Protein abundance in human liver tissue from normal livers and from liver adjacent to hepatocellular carcinoma (rows 1–406 of 4873)

Surgical liver tissue was collected from people with normal liver function, imaging and histology, and from patients with hepatocellular carcinoma. In the patients, tissue was taken about 2 cm from the tumour, and none had received radiotherapy, chemotherapy or targeted drugs before surgery. The tissue was lysed in urea, digested and fractionated by high-pH reversed-phase chromatography before label-free LC-MS/MS. Both kinds of tissue are pooled here.

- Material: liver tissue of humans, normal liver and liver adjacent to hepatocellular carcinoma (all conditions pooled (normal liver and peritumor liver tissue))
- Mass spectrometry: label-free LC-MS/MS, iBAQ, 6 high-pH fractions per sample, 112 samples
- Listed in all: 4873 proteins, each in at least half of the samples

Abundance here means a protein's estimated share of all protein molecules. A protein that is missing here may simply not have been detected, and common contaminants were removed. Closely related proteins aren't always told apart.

rank,symbol,accession,share (%),found in
1,HBA1,P69905,4.8,112/112
2,HBB,P68871,4.2,112/112
3,ACTG1,P63261,2.7,112/112
4,CYB5A,P00167,1.8,112/112
5,ADH1B,P00325,1.7,112/112
6,ALB,P02768,1.6,112/112
7,CPS1,P31327,1.3,112/112
8,H4C1,P62805,1.3,112/112
9,CES1,P23141,1.3,112/112
10,EPHX1,P07099,0.96,112/112
11,ALDOB,P05062,0.9,112/112
12,ADH4,P08319,0.87,112/112
13,KRT8,P05787,0.72,112/112
14,ALDH1A1,P00352,0.71,112/112
15,DCXR,Q7Z4W1,0.7,112/112
16,GSTA2,P09210,0.66,112/112
17,ALDH2,P05091,0.63,112/112
18,HMGCS2,P54868,0.62,112/112
19,H3C1,P68431,0.61,111/112
20,P4HB,P07237,0.6,112/112
21,FABP1,P07148,0.59,112/112
22,GLUD1,P00367,0.55,112/112
23,H2BC4/H2BC14/H2BC15/…,P62807,0.55,112/112
24,ASS1,P00966,0.53,112/112
25,MGST1,P10620,0.52,112/112
26,KRT18,P05783,0.51,112/112
27,CALR,P27797,0.5,112/112
28,ATP5F1B,P06576,0.48,112/112
29,IGHG1,P01857,0.46,112/112
30,PEBP1,P30086,0.45,112/112
31,VIM,P08670,0.44,112/112
32,AGXT,P21549,0.42,112/112
33,PRDX1,Q06830,0.42,112/112
34,CALM1,P62158,0.4,112/112
35,H2AC14/H2AC12/H2AJ/…,Q99878,0.4,112/112
36,UGT2B7,P16662,0.39,112/112
37,ACSL1,P33121,0.39,112/112
38,CAT,P04040,0.38,112/112
39,PRDX6,P30041,0.37,112/112
40,TMT1A,Q9H8H3,0.36,112/112
41,BHMT,Q93088,0.35,112/112
42,RDH16,O75452,0.35,112/112
43,ACAA2,P42765,0.35,112/112
44,IGKC,P01834,0.34,111/112
45,TUBA1B,P68363,0.32,112/112
46,LDHA,P00338,0.3,112/112
47,ACAT1,P24752,0.29,112/112
48,FBP1,P09467,0.29,112/112
49,HSPA5,P11021,0.29,112/112
50,UGP2,Q16851,0.29,112/112
51,GOT2,P00505,0.28,112/112
52,PRDX3,P30048,0.28,112/112
53,PCK2,Q16822,0.28,112/112
54,PPIB,P23284,0.27,112/112
55,ARG1,P05089,0.27,112/112
56,ADH6,P28332,0.27,111/112
57,ANXA6,P08133,0.26,112/112
58,HSP90B1,P14625,0.25,112/112
59,MYL6,P60660,0.24,112/112
60,SOD1,P00441,0.24,110/112
61,PGRMC1,O00264,0.23,112/112
62,SULT2A1,Q06520,0.23,112/112
63,ECHS1,P30084,0.23,112/112
64,SORD,Q00796,0.23,112/112
65,GRHPR,Q9UBQ7,0.23,112/112
66,MT-CO2,P00403,0.22,110/112
67,FTCD,O95954,0.22,112/112
68,TUBB4B,P68371,0.22,112/112
69,TST,Q16762,0.22,112/112
70,EEF1A1/EEF1A1P5,P68104,0.22,112/112
71,MYL12A/MYL12B,P19105,0.22,112/112
72,OTC,P00480,0.22,112/112
73,HSPD1,P10809,0.21,112/112
74,PPIA,P62937,0.21,112/112
75,GAPDH,P04406,0.21,112/112
76,MAT1A,Q00266,0.2,112/112
77,RPLP2,P05387,0.2,112/112
78,DECR1,Q16698,0.2,112/112
79,CYP2C9,P11712,0.2,112/112
80,ALDH6A1,Q02252,0.19,112/112
81,GOT1,P17174,0.19,112/112
82,GATM,P50440,0.19,112/112
83,ACTN4,O43707,0.19,112/112
84,ATP5F1A,P25705,0.19,112/112
85,FMO3,P31513,0.19,112/112
86,COX4I1,P13073,0.18,110/112
87,ADH1C,P00326,0.18,112/112
88,HP,P00738,0.18,112/112
89,ALDH4A1,P30038,0.18,112/112
90,SLC25A6,P12236,0.18,112/112
91,SLC27A5,Q9Y2P5,0.18,112/112
92,MYH9,P35579,0.18,112/112
93,PDIA3,P30101,0.18,112/112
94,ABAT,P80404,0.18,112/112
95,HPD,P32754,0.18,112/112
96,PCBD1,P61457,0.18,112/112
97,ADH1A,P07327,0.18,112/112
98,AKR1C1,Q04828,0.17,112/112
99,IDH1,O75874,0.17,112/112
100,FGB,P02675,0.17,112/112
101,SOD2,P04179,0.17,112/112
102,TMEM205,Q6UW68,0.17,112/112
103,YWHAE,P62258,0.16,112/112
104,IDH2,P48735,0.16,112/112
105,TGM2,P21980,0.16,112/112
106,EBP,Q15125,0.16,110/112
107,MT-ATP6,P00846,0.16,108/112
108,ANXA4,P09525,0.16,112/112
109,MGST2,Q99735,0.16,110/112
110,ATP5MK,Q96IX5,0.16,111/112
111,SHMT1,P34896,0.16,112/112
112,PTGR1,Q14914,0.16,111/112
113,CTSD,P07339,0.16,111/112
114,SPCS1,Q9Y6A9,0.15,112/112
115,FGG,P02679,0.15,112/112
116,RPS27A,P62979,0.15,112/112
117,TF,P02787,0.15,112/112
118,HSD11B1,P28845,0.15,112/112
119,ENO1,P06733,0.15,112/112
120,PRDX2,P32119,0.15,112/112
121,SDHA,P31040,0.15,112/112
122,MAOB,P27338,0.15,112/112
123,TPM1,P09493,0.15,112/112
124,ASL,P04424,0.15,112/112
125,COX6C,P09669,0.15,112/112
126,PGM1,P36871,0.15,112/112
127,HSD17B13,Q7Z5P4,0.15,111/112
128,SLC25A3,Q00325,0.15,112/112
129,PDIA6,Q15084,0.14,112/112
130,MDH2,P40926,0.14,112/112
131,EHHADH,Q08426,0.14,112/112
132,SLC25A13,Q9UJS0,0.14,112/112
133,HBD,P02042,0.14,112/112
134,UGT2B17,O75795,0.14,112/112
135,HSP90AA1,P07900,0.14,112/112
136,TPI1,P60174,0.14,112/112
137,MTCH2,Q9Y6C9,0.14,112/112
138,CYP2C8,P10632,0.14,112/112
139,HADHA,P40939,0.14,112/112
140,UQCRC2,P22695,0.13,112/112
141,CA2,P00918,0.13,112/112
142,HSD17B4,P51659,0.13,112/112
143,AKR7A3,O95154,0.13,112/112
144,BAAT,Q14032,0.13,112/112
145,HGD,Q93099,0.13,112/112
146,ALDH3A2,P51648,0.13,112/112
147,APMAP,Q9HDC9,0.13,112/112
148,PHB1,P35232,0.13,112/112
149,ACADSB,P45954,0.13,112/112
150,SLC25A20,O43772,0.13,112/112
151,ATP5PB,P24539,0.13,112/112
152,LMAN1,P49257,0.13,112/112
153,PRDX4,Q13162,0.13,112/112
154,ACSM2B,Q68CK6,0.13,111/112
155,ATP5MF,P56134,0.13,110/112
156,CYP2E1,P05181,0.13,112/112
157,HMGN2/HMGN3,P05204,0.12,88/112
158,DAD1,P61803,0.12,112/112
159,CBR1,P16152,0.12,112/112
160,ALDH1L1,O75891,0.12,112/112
161,GSTO1,P78417,0.12,110/112
162,HSPB1,P04792,0.12,111/112
163,HSD17B6,O14756,0.12,112/112
164,APOA1,P02647,0.12,110/112
165,PC,P11498,0.12,112/112
166,COX7A2,P14406,0.12,111/112
167,CYP3A4,P08684,0.12,112/112
168,MAOA,P21397,0.12,112/112
169,PYGL,P06737,0.12,112/112
170,PRKCSH,P14314,0.12,112/112
171,AKR1A1,P14550,0.12,112/112
172,PDIA4,P13667,0.12,112/112
173,HAO1,Q9UJM8,0.12,112/112
174,MPST,P25325,0.12,110/112
175,SERPINA1,P01009,0.11,110/112
176,DDT/DDTL,P30046,0.11,111/112
177,REEP6,Q96HR9,0.11,110/112
178,NNMT,P40261,0.11,112/112
179,ETFDH,Q16134,0.11,112/112
180,UGT1A6,P19224,0.11,112/112
181,CYP1A2,P05177,0.11,110/112
182,CRYZ,Q08257,0.11,112/112
183,TMT1B,Q6UX53,0.11,112/112
184,ARHGDIA,P52565,0.11,112/112
185,PGAM1,P18669,0.11,112/112
186,NNT,Q13423,0.11,112/112
187,ACY1,Q03154,0.11,112/112
188,LUM,P51884,0.11,112/112
189,PFN1,P07737,0.11,112/112
190,LMNA,P02545,0.11,112/112
191,BDH1,Q02338,0.11,112/112
192,CES2,O00748,0.11,112/112
193,MPC2,O95563,0.11,112/112
194,RPN2,P04844,0.11,112/112
195,GLYAT,Q6IB77,0.11,112/112
196,PON3,Q15166,0.1,112/112
197,PGRMC2,O15173,0.1,112/112
198,SFXN1,Q9H9B4,0.1,112/112
199,HMGB1,P09429,0.1,112/112
200,ALDH7A1,P49419,0.1,112/112
201,NDUFA4,O00483,0.1,112/112
202,MTARC2,Q969Z3,0.1,110/112
203,CANX,P27824,0.1,112/112
204,ALDH9A1,P49189,0.1,112/112
205,ATP5MG,O75964,0.1,110/112
206,GPI,P06744,0.1,112/112
207,ATP5F1D,P30049,0.1,112/112
208,VDAC1,P21796,0.1,112/112
209,AHCY,P23526,0.1,112/112
210,TPM3,P06753,0.1,112/112
211,TKFC,Q3LXA3,0.099,112/112
212,UGT2B4,P06133,0.098,112/112
213,RACK1,P63244,0.096,112/112
214,BLVRB,P30043,0.096,112/112
215,AKR1C4,P17516,0.095,112/112
216,ADH5,P11766,0.095,112/112
217,RIDA,P52758,0.094,112/112
218,CD81,P60033,0.094,110/112
219,MT-CO3,P00414,0.093,108/112
220,PSME1,Q06323,0.092,112/112
221,ECH1,Q13011,0.091,112/112
222,MTHFD1,P11586,0.091,112/112
223,FAH,P16930,0.091,112/112
224,SLC25A5,P05141,0.091,112/112
225,SULT1A1,P50225,0.091,110/112
226,FMO5,P49326,0.091,112/112
227,ASGR1,P07306,0.091,112/112
228,CMBL,Q96DG6,0.09,112/112
229,AOX1,Q06278,0.089,112/112
230,PTMS,P20962,0.089,112/112
231,RPLP0/RPLP0P6,P05388,0.088,112/112
232,HSPA8,P11142,0.088,112/112
233,SCP2,P22307,0.088,112/112
234,TMED10,P49755,0.087,112/112
235,CISD1,Q9NZ45,0.087,112/112
236,RPN1,P04843,0.087,112/112
237,SLC25A1,P53007,0.086,112/112
238,UGT1A4,P22310,0.086,110/112
239,PBLD,P30039,0.086,112/112
240,PON1,P27169,0.085,112/112
241,ANXA2/ANXA2P2,P07355,0.085,112/112
242,ETFA,P13804,0.085,112/112
243,GANAB,Q14697,0.085,112/112
244,ORM1,P02763,0.085,110/112
245,SAR1B,Q9Y6B6,0.084,112/112
246,PGK1,P00558,0.084,112/112
247,CA1,P00915,0.084,111/112
248,ECI1,P42126,0.083,112/112
249,ACAA1,P09110,0.083,112/112
250,RPSA,P08865,0.083,112/112
251,AADAC,P22760,0.083,112/112
252,MTTP,P55157,0.082,112/112
253,SSR4,P51571,0.082,112/112
254,SLC2A2,P11168,0.082,112/112
255,GPD1,P21695,0.082,112/112
256,STOM,P27105,0.081,112/112
257,HSD17B10,Q99714,0.081,112/112
258,UQCRC1,P31930,0.081,112/112
259,TXN,P10599,0.081,112/112
260,ETFB,P38117,0.081,112/112
261,YWHAZ,P63104,0.08,112/112
262,CRYL1,Q9Y2S2,0.08,111/112
263,TALDO1,P37837,0.08,112/112
264,NADK2,Q4G0N4,0.08,112/112
265,SEC14L2,O76054,0.079,112/112
266,SELENBP1,Q13228,0.079,112/112
267,AIFM1,O95831,0.078,112/112
268,MDH1,P40925,0.078,112/112
269,POR,P16435,0.078,112/112
270,PECR,Q9BY49,0.077,112/112
271,LGALS1,P09382,0.077,112/112
272,EIF5A/EIF5AL1/EIF5A2,P63241,0.077,112/112
273,GPT,P24298,0.076,112/112
274,LAP3,P28838,0.076,112/112
275,GNAI2,P04899,0.076,112/112
276,CYP2A6,P11509,0.076,111/112
277,COL6A1,P12109,0.075,112/112
278,CYB5R3,P00387,0.074,112/112
279,NME2,P22392,0.074,112/112
280,HADHB,P55084,0.073,112/112
281,RPL18,Q07020,0.073,112/112
282,ANXA5,P08758,0.073,112/112
283,IGHG2,P01859,0.073,110/112
284,LMAN2,Q12907,0.072,112/112
285,TPM4,P67936,0.072,112/112
286,HSPA9,P38646,0.072,112/112
287,HSD17B11,Q8NBQ5,0.072,110/112
288,QDPR,P09417,0.072,112/112
289,APOC1,P02654,0.072,111/112
290,FASN,P49327,0.072,112/112
291,NIPSNAP1,Q9BPW8,0.071,112/112
292,TECR,Q9NZ01,0.071,112/112
293,SDHB,P21912,0.07,112/112
294,GDI2,P50395,0.07,112/112
295,EEF2,P13639,0.07,112/112
296,SPTAN1,Q13813,0.07,112/112
297,ACADVL,P49748,0.07,112/112
298,IGHA1,P01876,0.069,110/112
299,FTL,P02792,0.069,107/112
300,CTH,P32929,0.069,112/112
301,HMGCL,P35914,0.069,112/112
302,ATP1A1,P05023,0.069,112/112
303,ABHD14B,Q96IU4,0.068,112/112
304,TUFM,P49411,0.068,112/112
305,PAH,P00439,0.068,112/112
306,APOD,P05090,0.067,110/112
307,DHRS1,Q96LJ7,0.067,112/112
308,ERGIC1,Q969X5,0.066,112/112
309,RPLP1,P05386,0.065,112/112
310,CYP4A11,Q02928,0.065,112/112
311,SLC25A10,Q9UBX3,0.064,112/112
312,CTSB,P07858,0.064,110/112
313,CYP4F2,P78329,0.063,112/112
314,GSTK1,Q9Y2Q3,0.063,111/112
315,PIPOX,Q9P0Z9,0.063,112/112
316,VDAC2,P45880,0.061,112/112
317,ACADM,P11310,0.061,112/112
318,FGA,P02671,0.061,112/112
319,AGMAT,Q9BSE5,0.061,112/112
320,ATP5F1C,P36542,0.061,112/112
321,DDOST,P39656,0.061,112/112
322,CNDP2,Q96KP4,0.06,112/112
323,CYB5B,O43169,0.06,110/112
324,UQCRQ,O14949,0.06,112/112
325,SEC61A1,P61619,0.06,112/112
326,H1-4,P10412,0.06,112/112
327,SLC27A2,O14975,0.06,112/112
328,RAB1A,P62820,0.059,112/112
329,SLC25A11,Q02978,0.059,112/112
330,FH,P07954,0.059,112/112
331,COMT,P21964,0.059,112/112
332,CLTC,Q00610,0.059,112/112
333,ACADS,P16219,0.059,112/112
334,PSAT1,Q9Y617,0.059,110/112
335,SPTBN1,Q01082,0.058,112/112
336,HSP90AB1,P08238,0.058,112/112
337,ACTN1,P12814,0.058,112/112
338,HSPE1,P61604,0.058,112/112
339,IVD,P26440,0.058,112/112
340,HADH,Q16836,0.057,112/112
341,COL6A2,P12110,0.057,112/112
342,RPS14,P62263,0.057,112/112
343,RHOA,P61586,0.057,112/112
344,RPL7,P18124,0.056,112/112
345,TMED9,Q9BVK6,0.056,112/112
346,PSME2,Q9UL46,0.056,112/112
347,TPP1,O14773,0.056,110/112
348,HINT1,P49773,0.056,112/112
349,UGT1A1,P22309,0.056,110/112
350,PHGDH,O43175,0.056,110/112
351,ACOX2,Q99424,0.056,112/112
352,TMED7,Q9Y3B3,0.055,112/112
353,ACSL5,Q9ULC5,0.055,112/112
354,ATP1B1,P05026,0.055,112/112
355,RPS15A,P62244,0.055,112/112
356,KHK,P50053,0.054,112/112
357,NDRG2,Q9UN36,0.054,112/112
358,GSTM1,P09488,0.054,103/112
359,ARF1/ARF3,P84077,0.054,112/112
360,TKT,P29401,0.054,112/112
361,ECHDC2,Q86YB7,0.054,112/112
362,CYP3A5,P20815,0.053,112/112
363,TXNDC5,Q8NBS9,0.053,112/112
364,EPHX2,P34913,0.053,110/112
365,RAP1B/RAP1BL,P61224,0.053,112/112
366,ARF5,P84085,0.053,112/112
367,APCS,P02743,0.053,111/112
368,APOC3,P02656,0.053,110/112
369,CYP2D6,P10635,0.053,112/112
370,UGT2B10,P36537,0.053,110/112
371,BCAP31,P51572,0.053,112/112
372,PHB2,Q99623,0.052,112/112
373,UQCR10,Q9UDW1,0.052,110/112
374,DEFA1,P59665,0.052,106/112
375,ATP5PD,O75947,0.052,112/112
376,ACTR2,P61160,0.052,112/112
377,COL6A3,P12111,0.051,112/112
378,SURF4,O15260,0.051,112/112
379,RPL5,P46777,0.051,112/112
380,GNB1,P62873,0.051,112/112
381,MT-ATP8,P03928,0.051,110/112
382,ALDH8A1,Q9H2A2,0.051,112/112
383,BHMT2,Q9H2M3,0.051,110/112
384,UPB1,Q9UBR1,0.051,112/112
385,RPS9,P46781,0.05,112/112
386,AGL,P35573,0.05,112/112
387,GSTA1,P08263,0.05,106/112
388,HSD17B2,P37059,0.05,110/112
389,UGDH,O60701,0.05,112/112
390,NIT2,Q9NQR4,0.049,112/112
391,SUCLG2,Q96I99,0.049,112/112
392,CLU,P10909,0.049,110/112
393,PCYOX1,Q9UHG3,0.049,112/112
394,ACO1,P21399,0.049,112/112
395,GNMT,Q14749,0.049,112/112
396,GNG12,Q9UBI6,0.049,112/112
397,ACOX1,Q15067,0.049,112/112
398,EIF4A1,P60842,0.049,112/112
399,MIF,P14174,0.049,112/112
400,SEC61B,P60468,0.048,110/112
401,PARK7,Q99497,0.048,112/112
402,ARL6IP1,Q15041,0.048,111/112
403,HSD17B12,Q53GQ0,0.048,111/112
404,UQCRH,P07919,0.048,110/112
405,C3,P01024,0.048,112/112
406,IQGAP2,Q13576,0.048,112/112

Hepatocyte metabolism dominates the top of the list, with urea-cycle enzymes (CPS1, ASS1), alcohol and aldehyde dehydrogenases (ADH1B, ADH4, ALDH2, ALDH1A1), and detoxifying enzymes such as CES1, EPHX1, GSTA2 and UGT2B7. The liver is heavily perfused, so the two hemoglobin chains at the very top, along with albumin and immunoglobulins, largely reflect blood retained in the tissue. Liver next to a tumour is often fibrotic or inflamed, which may add stromal proteins such as vimentin.